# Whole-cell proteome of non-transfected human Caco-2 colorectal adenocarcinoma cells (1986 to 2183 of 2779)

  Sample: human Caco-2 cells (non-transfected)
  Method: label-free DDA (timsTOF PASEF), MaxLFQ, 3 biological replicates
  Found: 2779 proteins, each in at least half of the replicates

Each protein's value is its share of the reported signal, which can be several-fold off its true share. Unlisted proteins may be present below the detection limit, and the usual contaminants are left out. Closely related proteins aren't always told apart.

ATAD1 (Outer mitochondrial transmembrane helix translocase) [Q8NBU5]: 76 ppm; CSTF1 (Cleavage stimulation factor subunit 1) [Q05048]: 75 ppm; GATD3 (Glutamine amidotransferase-like class 1 domain-containing protein 3, mitochondrial) [P0DPI2]: 75 ppm; MAP2K1 (Dual specificity mitogen-activated protein kinase kinase 1) [Q02750]: 75 ppm; PUS1 (Pseudouridylate synthase 1 homolog) [Q9Y606]: 75 ppm; GIPC1 (PDZ domain-containing protein GIPC1) [O14908]: 75 ppm; LMAN2 (Vesicular integral-membrane protein VIP36) [Q12907]: 75 ppm; CHD1L (Chromodomain-helicase-DNA-binding protein 1-like) [Q86WJ1]: 75 ppm; PRKCSH (Glucosidase 2 subunit beta) [P14314]: 75 ppm; ADPGK (ADP-dependent glucokinase) [Q9BRR6]: 75 ppm; CPSF1 (Cleavage and polyadenylation specificity factor subunit 1) [Q10570]: 75 ppm; CPOX (Oxygen-dependent coproporphyrinogen-III oxidase, mitochondrial) [P36551]: 75 ppm; QSOX2 (Sulfhydryl oxidase 2) [Q6ZRP7]: 75 ppm; DHX16 (Pre-mRNA-splicing factor ATP-dependent RNA helicase DHX16) [O60231]: 75 ppm.
PAIP1 (Polyadenylate-binding protein-interacting protein 1) [Q9H074]: 74 ppm; BCS1L (Mitochondrial chaperone BCS1) [Q9Y276]: 74 ppm; MRPL21 (Large ribosomal subunit protein bL21m) [Q7Z2W9]: 74 ppm; MRPL57 (Large ribosomal subunit protein mL63) [Q9BQC6]: 74 ppm; NCAPH (Condensin complex subunit 2) [Q15003]: 74 ppm; MAGED2 (Melanoma-associated antigen D2) [Q9UNF1]: 74 ppm; PQBP1 (Polyglutamine-binding protein 1) [O60828]: 74 ppm; CDK5 (Cyclin-dependent kinase 5) [Q00535]: 74 ppm; NDRG2 (Protein NDRG2) [Q9UN36]: 74 ppm; UBE2Q1 (Ubiquitin-conjugating enzyme E2 Q1) [Q7Z7E8]: 74 ppm; GOT2 (Aspartate aminotransferase, mitochondrial) [P00505]: 74 ppm; SYVN1 (E3 ubiquitin-protein ligase synoviolin) [Q86TM6]: 74 ppm; DHX38 (Pre-mRNA-splicing factor ATP-dependent RNA helicase PRP16) [Q92620]: 74 ppm; POLE (DNA polymerase epsilon catalytic subunit A) [Q07864]: 74 ppm.
DHX30 (ATP-dependent RNA helicase DHX30) [Q7L2E3]: 74 ppm; MRPS9 (Small ribosomal subunit protein uS9m) [P82933]: 73 ppm; COG2 (Conserved oligomeric Golgi complex subunit 2) [Q14746]: 73 ppm; ANAPC7 (Anaphase-promoting complex subunit 7) [Q9UJX3]: 73 ppm; PPP1R8 (Nuclear inhibitor of protein phosphatase 1) [Q12972]: 73 ppm; KIF2A (Kinesin-like protein KIF2A) [O00139]: 73 ppm; PMVK (Phosphomevalonate kinase) [Q15126]: 73 ppm; TP53I3 (Quinone oxidoreductase PIG3) [Q53FA7]: 73 ppm; SUMF2 (Inactive C-alpha-formylglycine-generating enzyme 2) [Q8NBJ7]: 73 ppm; PUS7 (Pseudouridylate synthase 7 homolog) [Q96PZ0]: 73 ppm; MAVS (Mitochondrial antiviral-signaling protein) [Q7Z434]: 73 ppm; PPP4R1 (Serine/threonine-protein phosphatase 4 regulatory subunit 1) [Q8TF05]: 73 ppm; TCAF1 (TRPM8 channel-associated factor 1) [Q9Y4C2]: 73 ppm; HAGH (Hydroxyacylglutathione hydrolase, mitochondrial) [Q16775]: 73 ppm.
HIP1R (Huntingtin-interacting protein 1-related protein) [O75146]: 73 ppm; PDAP1 (28 kDa heat- and acid-stable phosphoprotein) [Q13442]: 73 ppm; APPL2 (DCC-interacting protein 13-beta) [Q8NEU8]: 72 ppm; HEXA (Beta-hexosaminidase subunit alpha) [P06865]: 72 ppm; HGS (Hepatocyte growth factor-regulated tyrosine kinase substrate) [O14964]: 72 ppm; UNC45A (Protein unc-45 homolog A) [Q9H3U1]: 72 ppm; SSRP1 (FACT complex subunit SSRP1) [Q08945]: 72 ppm; WDR44 (WD repeat-containing protein 44) [Q5JSH3]: 72 ppm, detected in 2 of 3; QNG1 (Queuosine 5'-phosphate N-glycosylase/hydrolase) [Q5T6V5]: 72 ppm; PSMD5 (26S proteasome non-ATPase regulatory subunit 5) [Q16401]: 72 ppm; FANCI (Fanconi anemia group I protein) [Q9NVI1]: 72 ppm; MACF1 (Microtubule-actin cross-linking factor 1, isoforms 1/2/3/4/5) [Q9UPN3]: 72 ppm; RBM10 (RNA-binding protein 10) [P98175]: 72 ppm; ELOVL5 (Very long chain fatty acid elongase 5) [Q9NYP7]: 72 ppm.
TERF2 (Telomeric repeat-binding factor 2) [Q15554]: 72 ppm; PHYH (Phytanoyl-CoA dioxygenase, peroxisomal) [O14832]: 72 ppm; GADD45GIP1 (Large ribosomal subunit protein mL64) [Q8TAE8]: 72 ppm; EXOC7 (Exocyst complex component 7) [Q9UPT5]: 72 ppm; CALM3/CALM2/CALM1 (Calmodulin-3) [P0DP25]: 71 ppm; SYNGR2 (Synaptogyrin-2) [O43760]: 71 ppm; GSTA2/GSTA1 (Glutathione S-transferase A2) [P09210]: 71 ppm; ATOX1 (Copper transport protein ATOX1) [O00244]: 71 ppm; LRRFIP1 (Leucine-rich repeat flightless-interacting protein 1) [Q32MZ4]: 71 ppm; ZFPL1 (Zinc finger protein-like 1) [O95159]: 71 ppm; LIG1 (DNA ligase 1) [P18858]: 71 ppm; L1RE1 (LINE-1 retrotransposable element ORF1 protein) [Q9UN81]: 71 ppm; EHHADH (Peroxisomal bifunctional enzyme) [Q08426]: 71 ppm; PI4K2A (Phosphatidylinositol 4-kinase type 2-alpha) [Q9BTU6]: 71 ppm.
PPCS (Phosphopantothenate--cysteine ligase) [Q9HAB8]: 71 ppm; BAG6 (Large proline-rich protein BAG6) [P46379]: 71 ppm; BAIAP2 (BAR/IMD domain-containing adapter protein 2) [Q9UQB8]: 71 ppm; RBM22 (Pre-mRNA-splicing factor RBM22) [Q9NW64]: 71 ppm; DHRS7 (Dehydrogenase/reductase SDR family member 7) [Q9Y394]: 70 ppm; OSGEP (tRNA N6-adenosine threonylcarbamoyltransferase) [Q9NPF4]: 70 ppm; ATXN10 (Ataxin-10) [Q9UBB4]: 70 ppm; IQGAP3 (Ras GTPase-activating-like protein IQGAP3) [Q86VI3]: 70 ppm; NOL6 (Nucleolar protein 6) [Q9H6R4]: 70 ppm; MDC1 (Mediator of DNA damage checkpoint protein 1) [Q14676]: 70 ppm; GTF2E2 (Transcription initiation factor IIE subunit beta) [P29084]: 70 ppm; ALKBH7 (Alpha-ketoglutarate-dependent dioxygenase alkB homolog 7, mitochondrial) [Q9BT30]: 70 ppm; AP3M1 (AP-3 complex subunit mu-1) [Q9Y2T2]: 70 ppm; BUD23 (18S rRNA (guanine-N(7))-methyltransferase) [O43709]: 70 ppm.
MRPL9 (Large ribosomal subunit protein bL9m) [Q9BYD2]: 70 ppm; MCUR1 (Mitochondrial calcium uniporter regulator 1) [Q96AQ8]: 70 ppm; SNRPF (Small nuclear ribonucleoprotein F) [P62306]: 69 ppm, detected in 2 of 3; MRPL18 (Large ribosomal subunit protein uL18m) [Q9H0U6]: 69 ppm; ARF4 (ADP-ribosylation factor 4) [P18085]: 69 ppm; ENDOD1 (Endonuclease domain-containing 1 protein) [O94919]: 69 ppm; GMPR2 (GMP reductase 2) [Q9P2T1]: 69 ppm; GTPBP6 (Putative GTP-binding protein 6) [O43824]: 69 ppm; EWSR1 (RNA-binding protein EWS) [Q01844]: 69 ppm; ARHGAP35 (Rho GTPase-activating protein 35) [Q9NRY4]: 69 ppm; MAN1A1 (Mannosyl-oligosaccharide 1,2-alpha-mannosidase IA) [P33908]: 68 ppm; MRPS11 (Small ribosomal subunit protein uS11m) [P82912]: 68 ppm; DBI (Acyl-CoA-binding protein) [P07108]: 68 ppm; HMGCS2 (Hydroxymethylglutaryl-CoA synthase, mitochondrial) [P54868]: 68 ppm.
SPAST (Spastin) [Q9UBP0]: 68 ppm; OPA1 (Dynamin-like GTPase OPA1, mitochondrial) [O60313]: 68 ppm; METTL15/METTL15P1 (12S rRNA N(4)-cytidine methyltransferase METTL15) [A6NJ78]: 68 ppm; POLR1E (DNA-directed RNA polymerase I subunit RPA49) [Q9GZS1]: 68 ppm; PRPSAP1 (Phosphoribosyl pyrophosphate synthase-associated protein 1) [Q14558]: 68 ppm; UBE2A (Ubiquitin-conjugating enzyme E2 A) [P49459]: 68 ppm; GNAI3 (Guanine nucleotide-binding protein G(i) subunit alpha-3) [P08754]: 68 ppm; MMGT1 (ER membrane protein complex subunit 5) [Q8N4V1]: 67 ppm; RTCA (RNA 3'-terminal phosphate cyclase) [O00442]: 67 ppm; CCDC137 (Coiled-coil domain-containing protein 137) [Q6PK04]: 67 ppm; SNTB1 (Beta-1-syntrophin) [Q13884]: 67 ppm; BMS1 (Ribosome biogenesis protein BMS1 homolog) [Q14692]: 67 ppm; ARMC8 (Armadillo repeat-containing protein 8) [Q8IUR7]: 67 ppm; TBCD (Tubulin-specific chaperone D) [Q9BTW9]: 67 ppm.
AMPD2 (AMP deaminase 2) [Q01433]: 67 ppm; SPDL1 (Protein Spindly) [Q96EA4]: 67 ppm; UGT2A3 (UDP-glucuronosyltransferase 2A3) [Q6UWM9]: 67 ppm; SERF2 (Small EDRK-rich factor 2) [P84101]: 66 ppm; SARS1 (Serine--tRNA ligase, cytoplasmic) [P49591]: 66 ppm; RBBP6 (E3 ubiquitin-protein ligase RBBP6) [Q7Z6E9]: 66 ppm; NOL10 (Nucleolar protein 10) [Q9BSC4]: 66 ppm; PDIA5 (Protein disulfide-isomerase A5) [Q14554]: 66 ppm; ANAPC4 (Anaphase-promoting complex subunit 4) [Q9UJX5]: 66 ppm; DYNC1LI1 (Cytoplasmic dynein 1 light intermediate chain 1) [Q9Y6G9]: 66 ppm; LYRM7 (Complex III assembly factor LYRM7) [Q5U5X0]: 66 ppm; MRPL3 (Large ribosomal subunit protein uL3m) [P09001]: 66 ppm; TUBB3 (Tubulin beta-3 chain) [Q13509]: 65 ppm; RHPN2 (Rhophilin-2) [Q8IUC4]: 65 ppm.
SARS2 (Serine--tRNA ligase, mitochondrial) [Q9NP81]: 65 ppm; RABGAP1 (Rab GTPase-activating protein 1) [Q9Y3P9]: 65 ppm; RTF1 (RNA polymerase-associated protein RTF1 homolog) [Q92541]: 65 ppm; NDUFA6 (NADH dehydrogenase [ubiquinone] 1 alpha subcomplex subunit 6) [P56556]: 65 ppm; SYAP1 (Synapse-associated protein 1) [Q96A49]: 65 ppm; SPON1 (Spondin-1) [Q9HCB6]: 65 ppm; SF3A2 (Splicing factor 3A subunit 2) [Q15428]: 65 ppm; GFM1 (Elongation factor G, mitochondrial) [Q96RP9]: 65 ppm; PIK3C2A (Phosphatidylinositol 4-phosphate 3-kinase C2 domain-containing subunit alpha) [O00443]: 65 ppm; PUM1 (Pumilio homolog 1) [Q14671]: 65 ppm; FBXO2 (F-box only protein 2) [Q9UK22]: 65 ppm; LUC7L (Putative RNA-binding protein Luc7-like 1) [Q9NQ29]: 65 ppm; ZC3H14 (Zinc finger CCCH domain-containing protein 14) [Q6PJT7]: 64 ppm; ODR4 (Protein odr-4 homolog) [Q5SWX8]: 64 ppm.
DDX41 (Probable ATP-dependent RNA helicase DDX41) [Q9UJV9]: 64 ppm; SSR4 (Translocon-associated protein subunit delta) [P51571]: 64 ppm; TMEM126A (Transmembrane protein 126A) [Q9H061]: 64 ppm; PFKFB2 (6-phosphofructo-2-kinase/fructose-2,6-bisphosphatase 2) [O60825]: 64 ppm; SRM (Spermidine synthase) [P19623]: 63 ppm; MTX2 (Metaxin-2) [O75431]: 63 ppm; ATP6V1H (V-type proton ATPase subunit H) [Q9UI12]: 63 ppm; LARS2 (Leucine--tRNA ligase, mitochondrial) [Q15031]: 63 ppm; YY1 (Transcriptional repressor protein YY1) [P25490]: 63 ppm; ACOT9 (Acyl-coenzyme A thioesterase 9, mitochondrial) [Q9Y305]: 63 ppm; SH3GL1 (Endophilin-A2) [Q99961]: 63 ppm; MYO18A (Unconventional myosin-XVIIIa) [Q92614]: 63 ppm; AURKA (Aurora kinase A) [O14965]: 63 ppm; METTL16 (RNA N(6)-adenosine-methyltransferase METTL16) [Q86W50]: 63 ppm.
DYNLRB1/DYNLRB2 (Dynein light chain roadblock-type 1) [Q9NP97]: 62 ppm; CCDC51 (Mitochondrial potassium channel) [Q96ER9]: 62 ppm; GALNT2 (Polypeptide N-acetylgalactosaminyltransferase 2) [Q10471]: 62 ppm; MFN2 (Mitofusin-2) [O95140]: 62 ppm; EIF2D (Eukaryotic translation initiation factor 2D) [P41214]: 62 ppm; TUBGCP2 (Gamma-tubulin complex component 2) [Q9BSJ2]: 62 ppm; CHEK2 (Serine/threonine-protein kinase Chk2) [O96017]: 62 ppm; NXF1 (Nuclear RNA export factor 1) [Q9UBU9]: 62 ppm; GOLPH3 (Golgi phosphoprotein 3) [Q9H4A6]: 62 ppm; A1CF (APOBEC1 complementation factor) [Q9NQ94]: 62 ppm; KIF11 (Kinesin-like protein KIF11) [P52732]: 61 ppm; SLC27A2 (Long-chain fatty acid transport protein 2) [O14975]: 61 ppm; LRRC1 (Leucine-rich repeat-containing protein 1) [Q9BTT6]: 61 ppm; NCBP2 (Nuclear cap-binding protein subunit 2) [P52298]: 61 ppm.
ETFB (Electron transfer flavoprotein subunit beta) [P38117]: 61 ppm; CHDH (Choline dehydrogenase, mitochondrial) [Q8NE62]: 61 ppm; SRP54 (Signal recognition particle subunit SRP54) [P61011]: 61 ppm; SAAL1 (Protein SAAL1) [Q96ER3]: 61 ppm; NUP93 (Nuclear pore complex protein Nup93) [Q8N1F7]: 61 ppm; RAP1B/RAP1BL (Ras-related protein Rap-1b) [P61224]: 61 ppm; PHYHIPL (Phytanoyl-CoA hydroxylase-interacting protein-like) [Q96FC7]: 61 ppm; PRKACA/PRKACB (cAMP-dependent protein kinase catalytic subunit alpha) [P17612]: 61 ppm; VIM (Vimentin) [P08670]: 61 ppm; NUDT1 (Oxidized purine nucleoside triphosphate hydrolase) [P36639]: 61 ppm; GMPPA (Mannose-1-phosphate guanylyltransferase regulatory subunit alpha) [Q96IJ6]: 60 ppm; CCDC50 (Coiled-coil domain-containing protein 50) [Q8IVM0]: 60 ppm; SH3GLB2 (Endophilin-B2) [Q9NR46]: 60 ppm; ACSL1 (Long-chain-fatty-acid--CoA ligase 1) [P33121]: 60 ppm.
BRCC3 (Lys-63-specific deubiquitinase BRCC36) [P46736]: 60 ppm; PCCA (Propionyl-CoA carboxylase alpha chain, mitochondrial) [P05165]: 60 ppm; GNE (Bifunctional UDP-N-acetylglucosamine 2-epimerase/N-acetylmannosamine kinase) [Q9Y223]: 60 ppm; SEPTIN10 (Septin-10) [Q9P0V9]: 60 ppm; GLUL (Glutamine synthetase) [P15104]: 60 ppm; RAB4A (Ras-related protein Rab-4A) [P20338]: 60 ppm; ACAP2/ACAP1 (Arf-GAP with coiled-coil, ANK repeat and PH domain-containing protein 2) [Q15057]: 60 ppm; MCMBP (Mini-chromosome maintenance complex-binding protein) [Q9BTE3]: 60 ppm; OSBPL11 (Oxysterol-binding protein-related protein 11) [Q9BXB4]: 60 ppm; POLR1B (DNA-directed RNA polymerase I subunit RPA2) [Q9H9Y6]: 60 ppm; SPAG5 (Sperm-associated antigen 5) [Q96R06]: 60 ppm; MRPS24 (Small ribosomal subunit protein uS3m) [Q96EL2]: 59 ppm; FAM162A (Protein FAM162A) [Q96A26]: 59 ppm; PTMS (Parathymosin) [P20962]: 59 ppm.
IDH3B (Isocitrate dehydrogenase [NAD] subunit beta, mitochondrial) [O43837]: 59 ppm; RPGRIP1 (X-linked retinitis pigmentosa GTPase regulator-interacting protein 1) [Q96KN7]: 59 ppm.